## Extracellular metabolites in spent culture broth of Acinetobacter johnsonii 2P08AA

Acinetobacter johnsonii 2P08AA, a cleanroom-floor isolate, was grown in diluted M9 minimal medium with iron and ethanol as the only carbon source, without detergent. The cell-free broth was dried, derivatized and analysed by gas chromatography–time-of-flight mass spectrometry. The profile therefore mixes medium components with compounds the bacteria released or left behind.

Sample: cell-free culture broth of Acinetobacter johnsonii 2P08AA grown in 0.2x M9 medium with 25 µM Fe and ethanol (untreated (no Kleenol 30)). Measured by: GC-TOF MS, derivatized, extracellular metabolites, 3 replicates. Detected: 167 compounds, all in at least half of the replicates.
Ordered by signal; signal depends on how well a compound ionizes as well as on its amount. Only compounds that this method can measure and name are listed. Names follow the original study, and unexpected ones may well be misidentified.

Phosphate
2-Oxoglutaric acid
Stearic acid
Palmitic acid
Piperidone
Succinic acid
Pelargonic acid
Citramalic acid
Pyroglutamic acid
Thymidine
Ethanolamine
Elaidic acid
Arabinose
Phenylacetic acid
Lactic acid
MG 18:1
Lauric acid
Ribose
3-Hydroxybutyric acid
Fumaric acid
2-Oxoadipic acid
4-Hydroxybenzoic acid
Adipic acid
Tyrosine
Glycine
Isopentadecanoic acid
Valine
Pentadecanoic acid
Pyrophosphate
Arachidic acid
beta-Alanine
Trehalose
2-Isopropylmalic acid
Citric acid
Alanine
3,4-Dihydroxybenzoic acid
Malic acid
Hydrocinnamic acid
Glucose
Salicylaldehyde
Isoleucine
Heptadecanoic acid
Aspartic acid
Oleic acid
Isoheptadecanoic acid
Xylulose
Glutamic acid
Myristic acid
Threonine
N-Acetylhexosamine
3-Hydroxybenzoic acid
2-Hydroxyvaleric acid
Serine
Sorbitol
Ornithine
2-Methylglyceric acid
Capric acid
Phenylalanine
Glutaric acid
Ala-Ala
Fructose
MG 18:0
2-Hydroxyglutaric acid
Succinic semialdehyde
Pinitol
Uracil
1,3-Diaminopropane
Xylonolactone
4-Hydroxyphenylacetic acid
Oxalic acid
6-Deoxyglucose
2-Deoxytetronic acid
Octadecanol
Leucine
2-Hydroxybutyric acid
3-Hydroxypropionic acid
3-(4-Hydroxyphenyl)propionic acid
Proline
3-Phenyllactic acid
5'-Methylthioadenosine
1-Hexadecanol
2-Aminobutyric acid
Erythronic acid
2-Pyrrolidinone
Pimelic acid
2-Methylglutaric acid
3-(3-Hydroxyphenyl)propionic acid
Homoserine
Glucose 1-phosphate
Xanthine
Glycerol 2-phosphate
Thymine
N-Acetylmannosamine
4-Aminobutyric acid
5-Aminovaleric acid
1,6-Anhydro-D-galactose
Phosphoenolpyruvic acid
Pipecolic acid
Threitol
Glycerol 3-phosphate
Fucose
6-Deoxyglucitol
N-Acetylgalactosamine
Glutamine
Nicotinamide
2,5-Dihydroxypyrazine
Xylose
Ribose 5-phosphate
TMP
Nicotinic acid
Lignoceric acid
myo-Inositol
Lysine
Tartaric acid
2-Hydroxyhexanoic acid
4-Hydroxyphenyllactic acid
Glucose 6-phosphate
Mannitol
Tyrosol
CMP
Citrulline
Methionine
Pantothenic acid
N-Acetylornithine
Glycolic acid
4-Hydroxybutyric acid
Palmitoleic acid
2,4-Diaminobutyric acid
Vanillic acid
Bisphosphoglyceric acid
5-Hydroxymethyl-2-furoic acid
Cytosine
Tryptophan
Phosphoethanolamine
Tagatose
3-Hydroxyphenylacetic acid
Urea
Hexacosanoic acid
Phenylethylamine
Pseudouridine
Phytanic acid
3-Hydroxymyristic acid
Phosphoserine
Aconitic acid
Ferulic acid
Threonic acid
MG 16:0
Ribulose 5-phosphate
Phytol
Gentiobiose
Adenine
3-Phosphoglyceric acid
Fructose 6-phosphate
Uridine monophosphate
Montanic acid
3-Hydroxypalmitic acid
Guanine
Gamma-tocopherol
alpha-Tocopherol
Adenosine
Phytosphingosine
Chimyl alcohol
Sucrose
Quinic acid
AMP
Sphingosine
Trehalose 6-phosphate

Phosphate from the M9 buffer dominates. The list also holds 2-oxoglutaric acid and other organic acids such as succinic and citramalic acid. Free fatty acids such as stearic and palmitic acid are common background signals in this kind of analysis.